APL3 (AP-2 complex subunit alpha), Saccharomyces cerevisiae

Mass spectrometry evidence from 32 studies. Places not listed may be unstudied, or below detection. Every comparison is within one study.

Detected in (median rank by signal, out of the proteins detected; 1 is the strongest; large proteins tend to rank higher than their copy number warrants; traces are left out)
  cultured cells | no. 2100 of 3800 (27 studies, middle half 1600 to 2400)

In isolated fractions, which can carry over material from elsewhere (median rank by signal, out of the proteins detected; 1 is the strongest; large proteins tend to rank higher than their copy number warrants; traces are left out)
  cultured cells, crude membranes | no. 850 of 3500 (1 study)
  cultured cells, carbonate-washed membranes | no. 810 of 2900 (1 study)

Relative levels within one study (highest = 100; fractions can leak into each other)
  fractions of cultured cells: ER membranes, Rtn1 immunoisolation 100, carbonate-washed membranes 65, crude membranes 61, whole 33

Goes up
  Hsf1 depletion with Msn2/Msn4 deletion vs control strain, at 37 °C for 30 min — Saccharomyces cerevisiae anchor-away strain cells — 6.2x (n=3)
  Hsf1 depletion with Msn2/Msn4 deletion vs control strain, at 42 °C for 30 min — Saccharomyces cerevisiae anchor-away strain cells — 2.1x (n=3)
  oleate vs glucose as carbon source — whole cells of Saccharomyces cerevisiae strain BY4741 — 1.6x (n=4)

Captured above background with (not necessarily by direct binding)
  eGFP-Atg8 pull-down (wild-type Ede1) vs untagged control — anti-GFP pull-downs from rapamycin-treated Saccharomyces cerevisiae cells — 3.5x (n=4)

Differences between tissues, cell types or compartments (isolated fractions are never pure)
  Elo3-isolated ER membranes vs whole cell lysate — Saccharomyces cerevisiae cells expressing Elo3 bait grown in SCD complete medium — 3x higher (n=3)
  Rtn1-isolated ER membranes vs whole cell lysate — Saccharomyces cerevisiae cells expressing Rtn1 bait grown in SCD complete medium — 2.7x higher (n=3)

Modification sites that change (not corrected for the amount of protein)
  S706 phosphorylation (P38065): rapamycin for 1 h vs untreated, in npr1 deletion cells — Saccharomyces cerevisiae cells grown in synthetic dextrose complete medium — 1.8x higher (n=3)
  S714 phosphorylation (P38065): heat shock vs exponential growth, both untreated — Saccharomyces cerevisiae cells grown in SD medium — 2.2x lower (n=3)
  S714 phosphorylation (P38065): nitrogen starvation vs exponential growth, wild type — Saccharomyces cerevisiae wild-type cells grown in synthetic dextrose complete medium — 1.7x higher (n=6)
  S733 and/or S736 phosphorylation (P38065): heat shock vs exponential growth, both untreated — Saccharomyces cerevisiae cells grown in SD medium — 1.7x higher (n=3)
  S736 phosphorylation (P38065): nitrogen starvation vs exponential growth, wild type — Saccharomyces cerevisiae wild-type cells grown in synthetic dextrose complete medium — 1.5x higher (n=6)
  S736 phosphorylation (P38065): starvation vs exponential growth — Saccharomyces cerevisiae BY4741 cells — 2.7x lower (n=2)
  S737 phosphorylation (P38065): nitrogen starvation vs exponential growth, wild type — Saccharomyces cerevisiae wild-type cells grown in synthetic dextrose complete medium — 2x higher (n=6)
  S738 phosphorylation (P38065): rapamycin for 1 h vs untreated, in npr1 deletion cells — Saccharomyces cerevisiae cells grown in synthetic dextrose complete medium — 2.3x lower (n=3)
  S738 phosphorylation (P38065): nitrogen starvation vs exponential growth, wild type — Saccharomyces cerevisiae wild-type cells grown in synthetic dextrose complete medium — 2.3x lower (n=6)
  T6 phosphorylation (P38065): nitrogen starvation vs exponential growth, wild type — Saccharomyces cerevisiae wild-type cells grown in synthetic dextrose complete medium — 2.1x lower (n=6)
  T727 phosphorylation (P38065): heat shock vs exponential growth, both untreated — Saccharomyces cerevisiae cells grown in SD medium — 4x higher (n=3)